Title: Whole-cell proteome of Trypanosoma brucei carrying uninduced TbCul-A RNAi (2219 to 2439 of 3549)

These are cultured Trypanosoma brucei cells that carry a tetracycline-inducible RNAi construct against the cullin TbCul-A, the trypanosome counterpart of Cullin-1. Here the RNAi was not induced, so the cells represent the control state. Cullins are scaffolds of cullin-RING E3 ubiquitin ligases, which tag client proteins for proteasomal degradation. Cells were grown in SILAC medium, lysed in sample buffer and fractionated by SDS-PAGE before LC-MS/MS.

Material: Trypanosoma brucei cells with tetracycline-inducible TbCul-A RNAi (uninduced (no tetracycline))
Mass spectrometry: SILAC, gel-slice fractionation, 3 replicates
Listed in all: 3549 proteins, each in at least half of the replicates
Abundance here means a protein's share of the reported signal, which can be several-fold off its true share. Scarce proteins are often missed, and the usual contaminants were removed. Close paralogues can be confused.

rank,gene_or_accession,name,amount (ppm),seen_in
2219,Tb927.11.9550,"replication factor C, subunit 4, putative",12,3/3
2220,Tb927.7.3530,"hypothetical protein, conserved",12,3/3
2221,Tb927.9.14220,"metacaspase 5, putative (MCA5)",12,3/3
2222,Tb927.10.12390,"hypothetical protein, conserved",12,3/3
2223,Tb927.11.4470,"protein kinase, putative,serine/threonine protein kinase, putative",12,3/3
2224,Tb927.7.4250,"hypothetical protein, conserved",12,3/3
2225,Tb927.9.10140,"hypothetical protein, conserved",12,3/3
2226,Tb927.4.3180,"hypothetical protein, conserved",12,3/3
2227,Tb927.4.2670,"pyroglutamyl-peptidase I (PGP), putative,cysteine peptidase, Clan CF, family C15, putative",12,3/3
2228,Tb927.7.2080,"methyltransferase, putative,mRNA cap methyltransferase-like protein",12,3/3
2229,Tb927.10.2520,"hypothetical protein, conserved",12,3/3
2230,Tb927.11.3120,nucleolar GTP-binding protein 1 (NOG1),12,3/3
2231,Tb927.5.1080,"RNA-binding protein, putative (RBP22)",12,3/3
2232,Tb927.5.4400,"hypothetical protein, conserved",12,3/3
2233,Tb927.9.7760,"hypothetical protein, conserved",12,3/3
2234,Tb927.6.2130,"nuclear movement protein, putative,NUDC-like protein",12,3/3
2235,Tb927.2.270,"retrotransposon hot spot protein (RHS, pseudogene), putative,retrotransposon hot spot protein 3 (RHS3), frameshift",12,3/3
2236,Tb927.11.3100,"hypothetical protein, conserved",12,3/3
2237,Tb927.7.4220,"hypothetical protein, conserved",12,3/3
2238,Tb927.3.1020,"hypothetical protein, conserved",12,3/3
2239,Tb927.2.6100,"hypothetical protein, conserved",12,3/3
2240,Tb11.0850,SCAMP family,12,3/3
2241,TB927.1.1400,Uncharacterized protein,12,3/3
2242,Tb927.7.180,hypothetical protein,12,3/3
2243,Tb927.9.3560,"hypothetical protein, conserved",12,3/3
2244,TTC29,Tetratricopeptide repeat protein 29,12,3/3
2245,Tb927.9.9750,"membrane- trafficking protein, putative",11,3/3
2246,Tb927.11.2030,"hypothetical protein, conserved",11,3/3
2247,Tb927.9.8370,"hypothetical protein, conserved",11,3/3
2248,Tb927.11.4690,mitochondrial DNA polymerase I protein B (POLIB),11,3/3
2249,Tb927.3.2180,"hypothetical protein, conserved",11,3/3
2250,Tb927.3.2280,"vacuolar sorting protein 33 , putative",11,3/3
2251,Tb927.10.7750,"hypothetical protein, conserved",11,3/3
2252,Tb927.7.6620,"hypothetical protein, conserved",11,3/3
2253,Tb927.11.11940,"protein phosphatase 2A, putative",11,3/3
2254,Tb927.9.1350,"hypothetical protein, conserved",11,3/3
2255,Tb927.3.4500,"fumarate hydratase, class I (FHc)",11,3/3
2256,Tb927.11.5590,"hypothetical protein, conserved",11,3/3
2257,Tb927.11.12860.2,unspecified product,11,3/3
2258,Tb927.3.3280,"vacuolar protein sorting-associated protein 4, putative (VPS4)",11,3/3
2259,Tb927.6.1870,"eukaryotic translation initiation factor 4e, putative",11,3/3
2260,Tb927.8.7790,"hypothetical protein, conserved",11,3/3
2261,Tb927.8.7390,"protein phosphatase 1,PP1",11,3/3
2262,Tb927.11.3340,"RNA-binding protein, putative (RBP34)",11,3/3
2263,Tb927.11.13340,"hypothetical protein, conserved",11,3/3
2264,Tb927.8.6830,"kinesin, putative",11,3/3
2265,Tb927.10.5870,"hypothetical protein, conserved",11,3/3
2266,Tb927.10.8790,"hypothetical protein, conserved",11,3/3
2267,Tb927.11.16850,"hypothetical protein, conserved",11,3/3
2268,Tb927.3.4560,"serine/threonine protein kinase, putative,protein kinase, putative",11,3/3
2269,Tb927.6.3140,"hypothetical protein, conserved",11,3/3
2270,Tb927.11.14750,"hypothetical protein, conserved",11,3/3
2271,Tb927.4.4320,"divalent cation tolerance protein, putative",11,3/3
2272,Tb927.4.3660,"hypothetical protein, conserved",11,3/3
2273,Tb927.11.1160,"hypothetical protein, conserved",11,3/3
2274,Tb927.11.5850,"RNA-binding protein, putative (RBP38)",11,3/3
2275,Tb927.11.12640,"hypothetical protein, conserved",11,3/3
2276,Tb927.3.3880,"hypothetical protein, conserved",11,3/3
2277,Tb927.3.3970,hypothetical Zinc-finger containing protein,11,3/3
2278,Tb927.11.13680,"hypothetical protein, conserved",11,3/3
2279,Tb927.8.870,"serine/threonine kinase, putative,protein kinase, putative",11,3/3
2280,Tb927.8.4370,"hypothetical protein, conserved",11,3/3
2281,Tb927.4.720,"hypothetical protein, conserved",11,3/3
2282,Tb927.7.3290,"hypothetical protein, conserved",11,3/3
2283,Tb927.9.1410,"hypothetical protein, conserved",11,3/3
2284,Tb927.8.5940,"hypothetical protein, conserved",11,3/3
2285,Tb927.4.3130,,11,3/3
2286,Tb927.3.3630,"elongation factor ts, putative (EF-TS)",11,3/3
2287,Tb10.v4.0037,Uncharacterized protein,11,3/3
2288,Tb927.4.2920,"hypothetical protein, conserved",11,3/3
2289,Tb927.11.16660,"hypothetical protein, conserved",11,3/3
2290,Tb927.6.4380,"hypothetical protein, conserved",11,3/3
2291,Tb927.3.740,"ZFP family member, putative (ZC3H5)",11,3/3
2292,Tb927.9.1770,"hypothetical protein, conserved",11,3/3
2293,Tb927.10.4620,"peptidyl-prolyl cis-trans isomerase, putative (PPIase)",11,3/3
2294,Tb927.11.14890,"hypothetical protein, conserved",11,3/3
2295,Tb927.11.5030,"hypothetical protein, conserved",11,3/3
2296,Tb927.6.570,"hypothetical protein, conserved",11,3/3
2297,Tb927.10.7790,"ubiquitin fusion degradation protein, putative",11,3/3
2298,Tb927.7.4760,"hypothetical protein, conserved",11,3/3
2299,Tb927.4.4130,"hypothetical protein, conserved",11,3/3
2300,Tb927.11.160,"hypothetical protein, conserved",11,3/3
2301,Tb927.8.4390,"guanine nucleotide exchange factor subunit GCD7,translation initiation factor 2b, delta subunit, putative,eIF-2B GDP-GTP exchange factor, putative (GCD7)",11,3/3
2302,Tb927.3.5320,"hypothetical protein, conserved",11,3/3
2303,Tb927.7.840,"hypothetical protein, conserved",10,3/3
2304,Tb927.10.8900,choline/ethanolamine phosphotransferase (CEPT),10,3/3
2305,Tb927.11.10700,"hypothetical protein, conserved",10,3/3
2306,Tb927.6.4130,"hypothetical protein, conserved",10,3/3
2307,Tb927.9.11220,"hypothetical protein, conserved",10,3/3
2308,TB927.1.4420,"ABC transporter, putative",10,3/3
2309,Tb927.10.8590,flagellum transition zone component (FTZC),10,3/3
2310,Tb927.11.9360,"prenyltransferase, putative",10,3/3
2311,Tb927.7.7190,"hypothetical protein, conserved",10,3/3
2312,Tb927.4.1840,"zinc carboxypeptidase, putative,metallo-peptidase, Clan MC, Family M14",10,3/3
2313,Tb927.5.990,"hypothetical protein, conserved",10,3/3
2314,Tb927.7.2070,"heat shock protein DNAJ, putative",10,3/3
2315,Tb927.5.2800,"hypothetical protein, conserved",10,2/3
2316,Tb927.7.2200,"hypothetical protein, conserved",10,3/3
2317,Tb11.v5.0752,"expression site-associated gene 3 (ESAG3) protein, putative",10,3/3
2318,Tb927.11.7400,"hypothetical protein, conserved",10,3/3
2319,Tb927.3.5250,"ZFP family member, putative (ZC3H8)",10,3/3
2320,Tb927.8.7010,"chaperone protein DNAj, putative",10,3/3
2321,Tb927.4.2370,"hypothetical protein, conserved",10,3/3
2322,Tb927.8.4450,"RNA-binding protein, putative (RBP11)",10,3/3
2323,Tb927.11.10040,"hypothetical protein, conserved",10,3/3
2324,Tb927.10.13250,"hypothetical protein, conserved",10,3/3
2325,Tb927.11.2190,"hypothetical protein, conserved",10,3/3
2326,Tb927.10.9910,"hypothetical protein, conserved",10,3/3
2327,Tb927.11.13290,mitochondrial import inner membrane translocase subunit tim17 (Tim17),10,3/3
2328,Tb927.10.6020,"hypothetical protein, conserved",10,3/3
2329,Tb927.10.6260,"ATP-dependent DEAD/H RNA helicase, putative",10,3/3
2330,TB927.1.650,Uncharacterized protein,10,3/3
2331,Tb927.9.1600,"hypothetical protein, conserved",10,3/3
2332,Tb927.5.2900,histone deacetylase 4 (HDAC4),10,3/3
2333,Tb927.2.1800,"DNA polymerase delta catalytic subunit, putative",10,3/3
2334,Tb927.10.11150,"hypothetical protein, conserved",10,3/3
2335,Tb927.3.2410,"peroxisome assembly protein, putative",10,3/3
2336,Tb927.8.5630,"dihydroorotase, putative",10,3/3
2337,Tb927.11.12220,catalytic subunit of the vacuolar transporter chaperone 4,10,3/3
2338,Tb927.2.6070,mitochondrial RNA binding complex 1 subunit (MRB6070),10,3/3
2339,Tb927.9.3370,thioredoxin (trx),9.9,3/3
2340,Tb927.8.5520,"hypothetical protein, conserved",9.9,3/3
2341,Tb927.7.1060,"hypothetical protein, conserved",9.9,3/3
2342,Tb927.6.3090,"hypothetical protein, conserved",9.9,3/3
2343,Tb927.4.2170,"hypothetical protein, conserved",9.8,3/3
2344,Tb927.11.8270,"hypothetical protein, conserved",9.8,3/3
2345,Tb927.5.2280,"acetyltransferase, putative",9.8,3/3
2346,Tb10.v4.0041,PUB domain-containing protein,9.8,3/3
2347,Tb927.11.6600,"hypothetical protein, conserved",9.8,3/3
2348,Tb927.11.6720,"hypothetical protein, conserved",9.7,3/3
2349,Tb927.7.6180,"hypothetical protein, conserved",9.7,3/3
2350,Tb927.11.16100,"ubiquitin carboxyl-terminal hydrolase, putative",9.7,3/3
2351,Tb927.11.6430,"hypothetical protein, conserved",9.7,3/3
2352,Tb927.5.3010,"MRB1-associated protein, putative,guide RNA binding protein, putative",9.7,3/3
2353,Tb927.6.3220,"hypothetical protein, conserved",9.6,3/3
2354,Tb927.10.6650,"G10 protein homologue, putative",9.6,3/3
2355,Tb927.8.3490,"hypothetical protein, conserved",9.6,3/3
2356,Tb927.9.12330,"hypothetical protein, conserved",9.6,3/3
2357,Tb927.10.15700,"hypothetical protein, conserved",9.6,3/3
2358,Tb927.10.5990,"hypothetical protein, conserved",9.6,3/3
2359,Tb927.2.4510,"cdc2-related kinase, putative,protein kinase, putative (CRK9)",9.6,3/3
2360,Tb927.11.1380,"hypothetical protein, conserved",9.6,3/3
2361,Tb927.11.16050,"hypothetical protein, conserved",9.6,3/3
2362,Tb927.8.4930,"hypothetical protein, conserved",9.6,3/3
2363,Tb927.8.3890,"hypothetical protein, conserved",9.5,3/3
2364,Tb927.11.540,"ABC transporter, putative (ABCB10)",9.5,3/3
2365,Tb927.7.2450,"hypothetical protein, conserved",9.5,3/3
2366,Tb927.5.2750,"hypothetical protein, conserved",9.5,3/3
2367,Tb927.3.4140,"hypothetical protein, conserved",9.5,3/3
2368,Tb927.2.6220,"adenosine transporter 2, putative (TbNT4)",9.5,3/3
2369,Tb927.3.2870,"hypothetical protein, conserved",9.4,3/3
2370,Tb927.7.5290,"hypothetical protein, conserved",9.4,3/3
2371,Tb927.4.3330,"hypothetical protein, conserved",9.4,3/3
2372,Tb927.3.2050,"hypothetical protein, conserved",9.4,3/3
2373,Tb927.11.8430,"hypothetical protein, conserved",9.4,3/3
2374,Tb927.9.5680,"inositol/phosphatidylinositol phosphatase, putative",9.4,3/3
2375,Tb927.4.2280,"hypothetical protein, conserved",9.4,3/3
2376,Tb927.2.2390,"hypothetical protein, conserved",9.3,3/3
2377,Tb927.5.580,"prefoldin subunit, putative",9.3,3/3
2378,Tb927.10.9150,"hypothetical protein, conserved",9.3,3/3
2379,Tb927.10.5890,"hypothetical protein, conserved",9.3,2/3
2380,TB927.1.4680,Uncharacterized protein,9.3,3/3
2381,Tb927.9.10060,"hypothetical protein, conserved",9.3,3/3
2382,Tb927.3.4030,"hypothetical protein, conserved",9.2,3/3
2383,Tb927.10.14340,"hypothetical protein, conserved",9.2,3/3
2384,Tb927.5.610,"acidic phosphatase, putative",9.2,3/3
2385,Tb927.11.16010,"hypothetical protein, conserved",9.2,3/3
2386,Tb927.10.13980,"hypothetical protein, conserved",9.2,3/3
2387,Tb927.8.5740,"proteasome 26S non-ATPase subunit 9, putative",9.2,3/3
2388,Tb927.10.14130,"hypothetical protein, conserved",9.1,3/3
2389,Tb927.11.7530,"long-chain-fatty-acid-CoA ligase, putative",9.1,3/3
2390,Tb927.11.14960,"pumilio/PUF RNA binding protein 7, putative (PUF7)",9.1,2/3
2391,Tb927.10.11520,"hypothetical protein, conserved",9.1,3/3
2392,Tb927.3.5570,"syntaxin, putative",9.1,3/3
2393,Tb927.7.220,"CDP-diacylglycerol synthetase, putative",9.1,3/3
2394,Tb927.10.960,U4/U6-specific protein PRP4,9,3/3
2395,Tb927.9.8240,"hypothetical protein, conserved",9,3/3
2396,Tb927.2.3660,"paraflagellar rod component, putative (PFC10)",9,3/3
2397,Tb927.7.2740,"hypothetical protein, conserved",9,3/3
2398,Tb927.11.13010,hypothetical protein,9,3/3
2399,Tb927.5.291b,"variant surface glycoprotein (VSG)-related, putative",9,3/3
2400,Tb927.10.2340,"hypothetical protein, conserved",9,3/3
2401,Tb927.11.12610,"cyclin 1,serine peptidase family S51, peptidase E, putative",9,3/3
2402,Tb927.4.4350,"hypothetical protein, conserved",9,3/3
2403,Tb927.10.7280,"pre-mRNA splicing factor ATP-dependent RNA helicase, putative,RNA helicase, putative",9,3/3
2404,Tb927.10.13130,UTP-glucose-1-phosphate uridylyltransferase,8.9,3/3
2405,ZC3H20,RNA-binding protein ZC3H20,8.9,3/3
2406,Tb927.5.4270,"ATP-dependent DEAD/H RNA helicase, putative",8.9,3/3
2407,Tb927.6.3120,"chaperone protein DNAj, putative",8.9,3/3
2408,Tb927.7.1240,"sphingosine kinase A, B, putative",8.9,3/3
2409,Tb927.9.11150,"hypothetical protein, conserved",8.9,3/3
2410,Tb927.10.15130,"synaptobrevin-type vesicle transport protein, putative,protein SLY2 (SEC22)",8.9,3/3
2411,Tb927.11.7050,"hypothetical protein, conserved",8.9,3/3
2412,Tb927.11.3160,"hypothetical protein, conserved",8.9,3/3
2413,Tb927.8.4220,"hypothetical protein, conserved",8.9,3/3
2414,Tb927.3.4710,"hypothetical protein, conserved",8.8,3/3
2415,Tb927.8.5240,"hypothetical protein, conserved",8.8,3/3
2416,Tb927.10.2700,predicted WD40 repeat protein,8.7,3/3
2417,Tb927.11.10750,"Pre-mRNA-splicing factor CWC22, putative (TbCWC22)",8.7,3/3
2418,Tb927.11.12600,"ATP-dependent DNA helicase, putative",8.7,3/3
2419,Tb927.7.7000,"hypothetical protein, conserved",8.7,3/3
2420,Tb927.11.10650,"beta-adaptin 3, putative,adaptin complex 3 subunit, putative",8.7,3/3
2421,Tb927.4.4950,"hypothetical protein, conserved",8.7,3/3
2422,Tb927.11.15950,"amino acid transporter, putative",8.7,3/3
2423,Tb927.8.6360,"hypothetical protein, conserved",8.7,3/3
2424,Tb927.7.510,"hypothetical protein, conserved",8.6,2/3
2425,Tb927.7.3870,"hypothetical protein, conserved",8.6,3/3
2426,Tb927.10.12630,"hypothetical protein, conserved",8.6,3/3
2427,Tb927.5.4060,"hypothetical protein, conserved",8.6,3/3
2428,Tb927.10.2080,"hypothetical protein, conserved",8.6,3/3
2429,Tb927.10.7310,"terminal uridylyltransferase 3, putative (TUT3)",8.6,3/3
2430,Tb927.11.1690,"hypothetical protein, conserved",8.6,3/3
2431,Tb927.11.1130,"calpain-like cysteine peptidase, putative",8.6,3/3
2432,Tb927.6.1890,"hypothetical protein, conserved",8.6,3/3
2433,Tb927.5.3430,"ubiquitin-activating enzyme E1, putative",8.6,3/3
2434,Tb927.8.4230,"hypothetical protein, conserved",8.6,3/3
2435,Tb927.10.15430,"hypothetical protein, conserved",8.6,3/3
2436,Tb927.11.1180,"protein kinase, putative,cdc2-related kinase, putative (CRK6)",8.6,3/3
2437,Tb11.02.5410,"ubiquitin activating enzyme, putative",8.5,3/3
2438,Tb927.7.5030,"hypothetical protein, conserved",8.5,3/3
2439,Tb927.11.8210,RAD50 DNA repair-like protein,8.5,3/3